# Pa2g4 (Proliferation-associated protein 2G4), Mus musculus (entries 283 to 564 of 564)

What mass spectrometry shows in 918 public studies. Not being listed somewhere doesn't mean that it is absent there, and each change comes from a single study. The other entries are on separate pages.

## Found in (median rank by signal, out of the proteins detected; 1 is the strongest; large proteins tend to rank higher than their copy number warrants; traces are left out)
• cultured hippocampal neurons — rank 900 of 4400 (1 study)
• hippocampal slice culture — rank 570 of 1800 (1 study)
• midbrain — rank 990 of 5100 (1 study)
• intestinal crypts — rank 860 of 3800 (2 studies, 200 to 1500)
• MII oocytes — rank 1000 of 5200 (3 studies, 530 to 1800)
• brown adipose tissue — rank 870 of 3800 (12 studies, middle half 670 to 930)
• oocytes — rank 750 of 2800 (6 studies, 230 to 900)
• thalamus — rank 1000 of 5200 (2 studies)
• abscess interface (Mus musculus with Staphylococcus aureus) — rank 670 of 2200 (1 study)
• cerebral cortex — rank 970 of 4500 (15 studies, middle half 850 to 1300)
• skeletal muscle — rank 820 of 3300 (15 studies, middle half 690 to 1000)
• soleus muscle — rank 1000 of 4800 (5 studies, 440 to 1000)
• brainstem — rank 1000 of 5000 (2 studies, 540 to 1500)
• trachea — rank 540 of 1300 (1 study)
• hippocampal CA pyramidal cell layer — rank 930 of 3800 (1 study)
• late 1-cell embryo — rank 1100 of 5200 (2 studies, 510 to 1700)
• glomerulus — rank 990 of 4200 (5 studies, 570 to 1100)
• cortex — rank 890 of 3400 (4 studies, 780 to 990)
• embryonic heart ventricle — rank 340 of 500 (1 study)
• hippocampus — rank 1000 of 4200 (44 studies, middle half 770 to 1300)
• heart — rank 920 of 3500 (34 studies, middle half 820 to 1100)
• sperm — rank 1000 of 4200 (3 studies, 800 to 1300)
• brain — rank 1000 of 4400 (46 studies, middle half 780 to 1200)
• 2-cell embryo — rank 740 of 2200 (1 study)
• kidney tubules — rank 1200 of 6100 (2 studies, 1100 to 1300)
• tear fluid — rank 570 of 1300 (2 studies, 400 to 750)
• EpH4 cells — rank 680 of 1800 (1 study)
• adipose tissue — rank 1300 of 6500 (1 study)
• muscle-tendon junction — rank 940 of 3400 (1 study)
• seminal vesicle — rank 380 of 560 (1 study)
• quadriceps muscle — rank 900 of 3100 (3 studies, 850 to 1200)
• astrocytes — rank 1300 of 6800 (2 studies, 1100 to 1600)
• circle of Willis — rank 1000 of 4000 (1 study)
• striatum — rank 1200 of 5400 (8 studies, middle half 1000 to 1500)
• cardiomyocytes — rank 710 of 1800 (3 studies, 620 to 930)
• dentate gyrus granule cell layer — rank 1000 of 3700 (1 study)
• gastrocnemius muscle — rank 1000 of 3400 (5 studies, 500 to 1700)
• heart left ventricle — rank 920 of 2900 (7 studies, 380 to 1300)
• blood plasma — rank 740 of 1700 (2 studies, 730 to 740)
• kidney cortex — rank 740 of 1700 (2 studies, 680 to 790)
• 1-cell embryo — rank 890 of 2500 (1 study)
• aortic arch — rank 800 of 1900 (2 studies, 760 to 830)
• spinal cord — rank 1000 of 3300 (5 studies, 550 to 1600)
• superior mesenteric artery — rank 900 of 2400 (1 study)
• hypothalamus — rank 1200 of 3900 (9 studies, middle half 1000 to 1400)
• corpus callosum — rank 1300 of 5100 (2 studies, 1300 to 1400)
• renal proximal tubule cells — rank 850 of 2000 (1 study)
• colon secretory progenitor cells — rank 640 of 1100 (1 study)
• liver-recruited macrophages — rank 1300 of 4600 (1 study)
• mixed forebrain culture — rank 1100 of 3300 (1 study)
• tendon — rank 1200 of 3000 (2 studies, 870 to 1500)
• nucleus accumbens — rank 1600 of 5400 (1 study)
• heart infarct border zone — rank 1200 of 2900 (1 study)
• medial prefrontal cortex — rank 1100 of 2400 (1 study)
• medial forebrain bundle — rank 960 of 1500 (1 study)
• caudate putamen — rank 980 of 1500 (1 study)
• metaphase II oocytes — rank 1000 of 1600 (1 study)
• suprachiasmatic nucleus — rank 1000 of 1500 (1 study)
• triceps brachii muscle — rank 1200 of 2000 (1 study)
• Purkinje cells — rank 1300 of 2600 (1 study)
• motor cortex — rank 1200 of 2100 (1 study)
• cerebrospinal fluid — rank 1200 of 2000 (2 studies, 1100 to 1400)
• dentate gyrus — rank 1700 of 3800 (2 studies, 360 to 3100)
• alveolar macrophages — rank 2100 of 4000 (1 study)
• mammary xenograft tumor (Homo sapiens with Mus musculus) — rank 5300 of 8300 (1 study)

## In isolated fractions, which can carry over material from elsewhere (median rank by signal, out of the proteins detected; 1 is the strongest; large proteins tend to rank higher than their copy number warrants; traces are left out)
• testis, 80S ribosomes — rank 24 of 1400 (1 study)
• mesothelial cells, cytosol — rank 52 of 4200 (1 study)
• neocortex, 80S ribosomes — rank 43 of 2200 (1 study)
• blood plasma, extracellular vesicles — rank 38 of 1500 (1 study)
• frontal cortex, synaptosomes — rank 55 of 3000 (1 study)
• embryonic stem cells, ribosome-associated proteins — rank 28 of 730 (1 study)
• neocortex, polysomes — rank 54 of 2000 (1 study)
• hepatic stellate cells, cytosol — rank 77 of 3100 (1 study)
• embryonic stem cells, cytosol — rank 82 of 3300 (1 study)
• stem cells, chromatin — rank 94 of 4300 (1 study)
• embryonic fibroblasts, chromatin gradient fraction 5 — rank 35 of 570 (1 study)
• J774 macrophages, light membranes — rank 100 of 3100 (1 study)
• embryonic stem cells, ribosome pellet — rank 52 of 730 (1 study)
• iKras PDAC cells, RNA-bound proteins (OOPS interface) — rank 90 of 2200 (1 study)
• bone marrow, cytoplasm — rank 180 of 7300 (1 study)
• small intestinal epithelial cells, cytosol — rank 150 of 4900 (1 study)
• MH-S cells, extracellular vesicles — rank 150 of 4300 (1 study)
• macrophages, ribosomes — rank 91 of 1400 (1 study)
• pancreas, soluble fraction — rank 150 of 4000 (1 study)
• embryonic fibroblasts, chromatin gradient fraction 3 — rank 77 of 990 (1 study)
• embryonic fibroblasts, chromatin gradient fraction 4 — rank 110 of 1900 (1 study)
• embryonic fibroblasts, chromatin gradient fraction 2 — rank 110 of 1900 (1 study)
• mesothelial cells, membranes — rank 210 of 6000 (1 study)
• embryonic tissues, ribosomes — rank 65 of 570 (1 study)
• C2C12 cells, cytoplasm — rank 230 of 6900 (1 study)
• thymus, ribosomes — rank 46 of 230 (1 study)
• bone marrow neutrophils, neutrophil extracellular traps — rank 210 of 4600 (1 study)
• liver, post-nuclear supernatant — rank 200 of 3800 (1 study)
• bone marrow neutrophils, neutrophil extracellular traps (Mus musculus with SFTS virus) — rank 210 of 4200 (1 study)
• cytotoxic T cells, culture medium — rank 100 of 1000 (1 study)
• bone marrow-derived macrophages, culture medium — rank 110 of 1200 (1 study)
• RAW264.7 cells, culture medium — rank 86 of 680 (1 study)
• blood serum, depleted of abundant proteins — rank 140 of 1700 (2 studies, 100 to 180)
• embryonic stem cells, nucleus — rank 220 of 4200 (3 studies, 160 to 360)
• liver, extracellular vesicles — rank 120 of 1400 (1 study)
• liver, nucleus — rank 180 of 2800 (1 study)
• pancreatic cancer cells, culture medium — rank 180 of 2800 (1 study)
• forebrain, ribosome-enriched fraction — rank 70 of 400 (1 study)
• cancer-associated fibroblasts, culture medium — rank 210 of 3400 (1 study)
• Renca cells, extracellular vesicles — rank 100 of 840 (1 study)
• brain endothelial cells, extracellular vesicles — rank 260 of 4900 (1 study)
• MC38 cells, culture medium — rank 160 of 1800 (1 study)
• embryonic stem cells, nuclear extract — rank 220 of 3200 (2 studies, 75 to 360)
• hepatocytes, culture medium — rank 140 of 1400 (1 study)
• bone marrow c-Kit+ cells, culture medium — rank 130 of 1000 (1 study)
• pancreatic cancer cell lines, culture medium — rank 110 of 650 (1 study)
• embryonic fibroblasts, culture medium — rank 210 of 2300 (2 studies, 110 to 320)
• E0771 LM2 cells, plasma membrane — rank 260 of 3300 (1 study)
• embryonic stem cells, acid-extracted histones — rank 120 of 720 (2 studies, 45 to 200)
• Neuro-2a cells, soluble fraction — rank 170 of 1300 (1 study)
• brain microvessels, microvascular fragments — rank 460 of 9100 (1 study)
• hepatic stellate cells, membranes — rank 300 of 3900 (1 study)
• bone marrow, membranes — rank 470 of 8500 (1 study)
• retina, membranes — rank 330 of 4200 (1 study)
• cortical neurons, membranes — rank 230 of 1900 (1 study)
• embryonic fibroblasts, membranes — rank 320 of 3700 (1 study)
• cortical neuron soma, soma — rank 400 of 5800 (1 study)
• MC3T3-E1 cells, matrix vesicles — rank 220 of 1600 (1 study)
• liver, nuclear extract — rank 430 of 6500 (1 study)
• small intestine, extracellular vesicles — rank 160 of 900 (1 study)
• heart left ventricle, soluble fraction — rank 340 of 3800 (1 study)
• small intestinal epithelial cells, membranes — rank 450 of 6400 (1 study)
• B16-F10 cells, protein aggregates — rank 220 of 1400 (1 study)
• 9091 pancreatic cancer cells, culture medium — rank 310 of 2700 (1 study)
• SCLC cells, extracellular vesicles — rank 290 of 2300 (1 study)
• epiblast stem cells, chromatin — rank 390 of 4000 (1 study)
• brain, nucleus — rank 340 of 3100 (1 study)
• brain endothelial cells, culture medium — rank 280 of 2000 (1 study)
• retina outer nuclear layer, outer nuclear layer — rank 360 of 3200 (1 study)
• T-cell blasts, exosomes — rank 360 of 3100 (1 study)
• RAW264.7 cells, phagosomes — rank 340 of 2800 (1 study)
• embryonic fibroblasts, cytoplasm — rank 290 of 2000 (1 study)
• liver, mitochondria — rank 320 of 2400 (2 studies, 230 to 410)
• retina photoreceptor segments, photoreceptor segments — rank 360 of 3000 (1 study)
• pachytene/diplotene/diakinesis spermatocytes, chromatin — rank 300 of 2000 (1 study)
• astrocytes, culture medium — rank 400 of 3400 (1 study)
• liver, pericentric heterochromatin — rank 310 of 2100 (1 study)
• 4T1 cells, extracellular vesicles — rank 230 of 1100 (1 study)
• iKras PDAC cells, OOPS organic phase — rank 350 of 2600 (1 study)
• liver, cytoplasm — rank 570 of 6600 (1 study)
• Tm1 cells, culture medium — rank 220 of 940 (1 study)
• primary hepatocytes, culture medium — rank 420 of 2900 (1 study)
• heart, decellularized extracellular matrix — rank 410 of 2600 (1 study)
• primary myoblasts, cytoplasm — rank 500 of 3800 (1 study)
• 8661 pancreatic cancer cells, culture medium — rank 420 of 2600 (1 study)
• Melan-a cells, culture medium — rank 250 of 850 (1 study)
• cerebral cortex, synaptic fraction — rank 350 of 1700 (1 study)
• cerebral cortex, cytosol — rank 780 of 8200 (1 study)
• RAW264.7 cells, extracellular vesicles — rank 260 of 930 (1 study)
• GT1-7 cells, light organelle pellet — rank 530 of 3500 (1 study)
• T-cell blasts, T-cell immunological synaptosomes — rank 520 of 3300 (1 study)
• dermal microvascular endothelial cells, extracellular vesicles — rank 540 of 3300 (1 study)
• intestinal organoids, mitochondria — rank 490 of 2700 (1 study)
• pluripotent stem cells, chromatin — rank 720 of 5600 (1 study)
• lung, nuclear extract — rank 840 of 7400 (1 study)
• liver, membranes — rank 580 of 3500 (1 study)
• reprogrammed hepatocytes, culture medium — rank 410 of 1700 (1 study)
• hippocampus, cytosol — rank 890 of 7800 (1 study)
• heart, membranes — rank 710 of 4900 (1 study)
• TKE2 cells, extracellular vesicles — rank 350 of 1200 (1 study)
• lung, soluble fraction — rank 450 of 1900 (1 study)
• cortical cultures, culture medium (Mus musculus with Human alphaherpesvirus 1) — rank 540 of 2600 (1 study)
• inferior colliculus, synaptosome-enriched P2 fraction — rank 750 of 4700 (1 study)
• C2C12 cells, nucleus — rank 840 of 5800 (1 study)
• GT1-7 cells, mitochondria — rank 650 of 3400 (1 study)
• early differentiated embryonic stem cells, chromatin — rank 720 of 4200 (1 study)
• splenic dendritic cells, intracellular compartment — rank 440 of 1500 (1 study)
• lung, insoluble fraction — rank 510 of 2000 (1 study)
• brown adipose tissue, mitochondria — rank 760 of 4300 (1 study)
• kidney, nuclear extract — rank 980 of 7200 (1 study)
• cortical cultures, culture medium — rank 580 of 2500 (1 study)
• embryonic stem cells, chromatin — rank 720 of 3400 (6 studies, 370 to 980)
• lung, extracellular vesicles — rank 780 of 3600 (1 study)
• primary hepatocytes, insoluble fraction — rank 640 of 2200 (1 study)
• brain, pericentric heterochromatin — rank 730 of 2800 (1 study)
• hippocampus, synaptosomes — rank 910 of 3900 (4 studies, 830 to 1400)
• brain, membranes — rank 990 of 4600 (1 study)
• cortical neuron neurites, neurites — rank 1000 of 4500 (1 study)
• gastrocnemius muscle, soluble fraction — rank 980 of 4300 (1 study)
• cerebral cortex, synaptosomes — rank 1200 of 6400 (2 studies, 820 to 1600)
• cerebral cortex, synaptoneurosomes — rank 1600 of 8600 (1 study)
• gonadal white adipocytes, culture medium — rank 1400 of 6900 (1 study)

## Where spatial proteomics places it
• 60s ribosomal subunit — E14TG2a cells
• 60S ribosome — E14TG2a cells

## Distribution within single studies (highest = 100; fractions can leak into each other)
• blastocyst 100, morula 54, 8-cell embryo 15, 4-cell embryo 11, down to 1-cell embryo 1
• skeletal muscle 100, spleen 65, liver 63, telencephalon 43, down to heart 32
• liver 100, kidney 47, brain 33
• thymus 100, spleen 54, lung 14, kidney 1
• blastocyst 100, morula 88, 8-cell embryo 57, 4-cell embryo 29, down to MII oocytes 15
• liver nucleus 100, liver pericentric heterochromatin 56, brain nucleus 45, brain pericentric heterochromatin 9
• BV-2 cells 100, cultured microglia 35, microglia 22
• liver 100, kidney 54, brain 42
• bone marrow 100, spleen 79, small intestine 69, liver 54, down to skeletal muscle 24
• paw skin 100, dorsal root ganglion 46, sciatic nerve 21, dorsal spinal cord 21
• fractions of neural stem cells: cytosol 100, whole 55, nucleus 30
• fractions of 4T1 cells: 2800 g pellet 100, large extracellular vesicles 84, small extracellular vesicles 54, blebbisomes 47, down to motile vesicles 14

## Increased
• 8-cell embryo vs 4-cell embryo — mouse oocytes and preimplantation embryos — 2x (n=3)
• LPS + IL-4 stimulation vs naive — primary B cells from mouse lymph nodes, activated in culture — 2.7x (n=3)
• activated vs naive — primary B cells from mouse lymph nodes — 3.2x (n=3)
• LPS and IL-4 (24 h) vs naive — CD19+ B cells sorted from lymph nodes of adult C57BL/6 mice — 2.8x (n=3)
• anti-CD40 (40 h) vs naive — B cells purified from lymph nodes of adult C57BL/6 mice — 2x (n=3)
• anti-CD40 + IL-4 (40 h) vs naive — B cells purified from lymph nodes of adult C57BL/6 mice — 2.6x (n=3)
• anti-IgM (40 h) vs naive — B cells purified from lymph nodes of adult C57BL/6 mice — 3.3x (n=3)
• anti-IgM + anti-CD40 (40 h) vs naive — B cells purified from lymph nodes of adult C57BL/6 mice — 3.7x (n=3); this study has 2 more such comparisons
• blastocyst vs full-grown oocyte — blastocysts from C57BL/6J female x PWK/PhJ male mice, cultured in vitro from 8-cell embryos vs full-grown oocytes of C57BL/6J female mice — 7.1x (n=2)
• 24 h anti-CD3/CD28 activation vs resting, wild type — naive CD4 T cells sorted from lymph nodes of mice — 2.1x (n=3)
• CD3/CD28 stimulation for 48 h vs not stimulated, Foxk1 knockout — CD8+ T cells from wild-type mice — 2.2x (n=4)
• day 3 vs day 0 of reprogramming, wild-type — mouse embryonic fibroblasts and early iPSC colonies during reprogramming with Yamanaka factors — 2.1x (n=3)
• day 3 vs day 0 of reprogramming, CYLD-deficient — mouse embryonic fibroblasts and early iPSC colonies during reprogramming with Yamanaka factors — 1.9x (n=3)
• 48 h of epiblast-like cell induction vs untreated — mouse embryonic stem cells (E14TG2a) differentiated towards epiblast-like cells — 1.5x (n=4)
• RAPIDASH eluate vs sucrose cushion pellet — ribosome-associated proteins enriched by RAPIDASH from mouse E14 embryonic stem cells vs ribosome-containing sucrose cushion pellet from mouse E14 embryonic stem cells — 1.7x (n=3)
• Bud23 knockout (Mck-Cre) vs Cre-negative littermate control — hearts of 26-day-old Bud23 fl/fl mice — 2.5x (n=3)
• Ssbp1 knockout vs control — ultrapure mitochondria isolated from hearts of 17-week-old mice — 2.1x (n=5)
• heterozygous Chchd10 mutant knock-in vs wild type — heart tissue of mice — 1.8x (n=4)
• AAV wild-type Rbm20 vs PBS, in wild-type mice — hearts of mice — 1.4x (n=4)
• DEN-induced tumor vs nontumor tissue of DEN-treated mice — mitochondria isolated from liver of adult C3H/HeJ mice — 1.9x (n=9)
• MYC-driven hepatocellular carcinoma (MYC on) vs normal liver (MYC off) — liver of LAP-tTA/tetO-MYC mice — 5.5x (n=9)
• low arginine vs normal arginine medium, both with GCN2iB — mouse MBEC4 brain microvascular endothelial cells — 1.6x (n=3)
• morula vs 8-cell embryo — mouse oocytes and pre-implantation embryos, zona pellucida removed — 3.5x (n=2)
• 24 h activation with anti-CD3/CD28 vs resting, young mice — naive CD4+ T cells purified from spleens of mice — 2.6x (n=3)
• Tmem232 knockout vs wild type — sperm from the cauda epididymis of 8-week-old male mice — 1.5x (n=3)
• activated (CD11a-positive) vs control (CD11a-negative) CD4+ T cells, in wild-type mice — flow-sorted splenic CD4+ T cells from Plasmodium chabaudi-infected mice at day 6 of infection — 1.7x (n=3)
• activated (CD11a-positive) vs control (CD11a-negative) CD4+ T cells, in P2rx7 knockout mice — flow-sorted splenic CD4+ T cells from Plasmodium chabaudi-infected mice at day 6 of infection — 2.1x (n=3)

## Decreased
• low-quality vs standard-quality feeder layer, medium at 16 h — conditioned medium of lethally irradiated mouse 3T3-J2 fibroblast feeder cells — 1.6x (n=3)
• trametinib plus nintedanib (3 days) vs untreated — secreted proteins in concentrated culture supernatant of mouse 9091 pancreatic cancer cells — 1.5x (n=3)
• trametinib plus nintedanib (7 days) vs untreated — secreted proteins in concentrated culture supernatant of mouse 9091 pancreatic cancer cells — 2.3x (n=3)
• Myc knockout vs control — splenic follicular B cells from mice, sorted and activated in culture with anti-IgM and IL-4 for 24 h — 1.5x (n=3)
• 4 weeks vs 1 week of age — brain of C57BL/6J mice — 1.9x (n=9)
• wild-type C. rodentium-attached cells (6 dpi) vs uninfected — EpCAM+ colonic epithelial cells sorted from distal colon of C57BL/6 mice — 1.6x (n=3)
• CRM12 C. rodentium-attached cells (6 dpi) vs uninfected — EpCAM+ colonic epithelial cells sorted from distal colon of C57BL/6 mice — 1.7x (n=3)
• 2i + LIF medium vs serum + LIF medium — chromatin purified by SPACE from 46C mouse embryonic stem cells — 1.7x (n=2)
• day 4 neutrophils vs day 0 progenitors, control cells — neutrophils differentiated from mouse Hoxb8 cells for 4 days vs mouse Hoxb8 cell-derived progenitors, before differentiation — 2.2x (n=3)
• day 21 vs day 7 of osteogenic differentiation — matrix vesicles isolated from extracellular matrix of MC3T3-E1 mouse osteoblast cultures — 2.7x (n=3)
• tirapazamine-resistant subline (kept in 5 µM tirapazamine) vs parental line — mouse MH22a hepatoma cells — 1.6x (n=3)
• postnatal day 5 vs day 2 — oocytes isolated from mouse ovaries — 1.5x (n=6)
• DMXAA (4 h) vs DMSO — serum-free conditioned medium of mouse RAW264.7 macrophage cells — 1.7x (n=3)
• 4 weeks vs 1 week of age — spleen of C57BL/6J mice — 1.5x (n=10)

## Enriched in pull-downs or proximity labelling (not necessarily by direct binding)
• UV cross-linked vs non-cross-linked, wild type — RNA-bound peptides from brain cells of 12-week-old wild-type and R6/2 Huntington's disease model mice — 10x (n=5)
• UV cross-linked vs non-cross-linked, R6/2 model — RNA-bound peptides from brain cells of 12-week-old wild-type and R6/2 Huntington's disease model mice — 20x (n=5)
• 10 µM sterculic acid vs vehicle, both after 100 ng/mL LPS for 24 h — streptavidin pull-downs of biotin-tetrazine clicked proteins from mouse DC2.4 dendritic cells — 2x (n=3)
• Klf2 pull-down vs control pull-down — nuclear extracts of mouse embryonic stem cells incubated with beads — 140x (n=2, technical repeats)
• FLAG-Eif4a2 isoform 1 pull-down vs empty FLAG vector — anti-FLAG pull-downs from Eif4a2-knockout mouse embryonic stem cells — 3.3x (n=3)
• Morc3-3xFLAG pull-down vs untagged control pull-down — anti-FLAG pull-downs from crosslinked chromatin of mouse embryonic stem cells — 3.3x (n=3)
• EGFP-Fis1 pull-down vs EGFP-OMP25 pull-down — anti-GFP pull-downs from mouse fibroblasts expressing EGFP-tagged bait — 2.7x (n=3)
• GFP-N-WASP pull-down vs GFP alone, both stimulated with LPA for 15 min — GFP-Trap pull-downs from N-WASP CRISPR knockout mouse KPC pancreatic cancer cells stably expressing GFP or GFP-N-WASP — 2.1x (n=3)
• B2 SINE 5' fragment RNA pull-down vs biotin-only pull-down — sciatic nerve axoplasm of mice, pulled down with biotinylated RNA — 3.2x (n=3)

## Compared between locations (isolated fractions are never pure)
• MoVes vs small EVs — extracellular vesicles from mouse 4T1 breast cancer cells — 3.4x lower (n=3)
• MoVes vs large EVs — extracellular vesicles from mouse 4T1 breast cancer cells — 7x lower (n=3)
• brain capillary fraction vs whole brain lysate — Mus musculus — 2.3x lower (n=4)
• secretory progenitors and deep crypt secretory cells vs stem cells — Mus musculus — 2x lower (n=3)
• dorsal spinal cord vs dorsal root ganglia — Mus musculus — 2.2x lower (n=6)
• heart vs skeletal muscle — Mus musculus — 2.8x lower (n=4)
• kidney vs brain — Mus musculus — 1.4x higher (n=2)
• kidney vs liver, ZT4 — Mus musculus nuclear extract — 2.7x lower (n=3)
• kidney vs liver, ZT7 — Mus musculus nuclear extract — 2.9x lower (n=3)
• kidney vs liver, ZT10 — Mus musculus nuclear extract — 2.5x lower (n=3)
• liver vs kidney — Mus musculus — 1.5x higher (n=4)
• liver vs brain — Mus musculus — 3x higher (n=2)
• liver vs brain — Mus musculus — 2.3x higher (n=2)
• lung vs kidney — Mus musculus — 8.1x higher (n=3)
• lung vs liver, ZT7 — Mus musculus nuclear extract — 2.4x lower (n=3)
• lung vs liver, ZT10 — Mus musculus nuclear extract — 3.5x lower (n=3)
• nucleus vs whole cell input — mouse neural stem cells — 1.9x lower (n=4)
• nucleus vs cytosol — mouse neural stem cells — 3.4x lower (n=4)
• TIS vs parental cell lysate — Mus musculus T-cell blasts — 3.5x lower (n=3)
• exosomes vs parental cell lysate — Mus musculus T-cell blasts — 2.2x lower (n=3)
• thymus vs spleen — Mus musculus — 1.6x higher (n=3)

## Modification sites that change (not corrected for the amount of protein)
• S2 phosphorylation (P50580): antimycin A vs untreated, both insulin-stimulated — mouse 3T3-L1 adipocytes differentiated in culture — 2.1x lower (n=4)
• S2 phosphorylation (P50580): TCR stimulation (120 s) vs unstimulated — short-term expanded primary CD4+ T cells from mouse lymph nodes and spleen — 2.1x lower (n=3)
• S2 phosphorylation (P50580): day 3 vs day 1 after plating, Erk1 R84H — mouse NIH3T3 cell clones stably expressing human Erk1 — 1.7x higher (n=3)
• S360 phosphorylation (P50580): high KCl (56 mM, 5 min) vs low KCl (5.6 mM, 5 min) — cultured hippocampal neurons from mouse embryos (DIV21) — 1.8x higher (n=4)
• S363 phosphorylation (P50580): Ybx1 shRNA knockdown vs non-targeting shRNA — mouse Ba/F3 pro-B cells expressing JAK2 V617F — 1.6x higher (n=4)
• S363 phosphorylation (P50580): high KCl (56 mM, 5 min) vs low KCl (5.6 mM, 5 min) — cultured hippocampal neurons from mouse embryos (DIV21) — 1.7x higher (n=4)
• S383 phosphorylation (P50580): high KCl (56 mM, 5 min) vs low KCl (5.6 mM, 5 min) — cultured hippocampal neurons from mouse embryos (DIV21) — 1.4x higher (n=4)
• T11 phosphorylation (P50580): antimycin A vs untreated, both insulin-stimulated — mouse 3T3-L1 adipocytes differentiated in culture — 2.3x lower (n=4)
• T11 phosphorylation (P50580): quizartinib (24 h) vs untreated — mouse Ba/F3 cells expressing FLT3-ITD with the insertion in the juxtamembrane domain — 3x higher (n=4)
• Y255 phosphotyrosine (P50580): Fgfr2 lacking exon 18 vs full-length Fgfr2 — mouse NMuMG mammary epithelial cells stably expressing the indicated construct — 1.7x higher (n=3)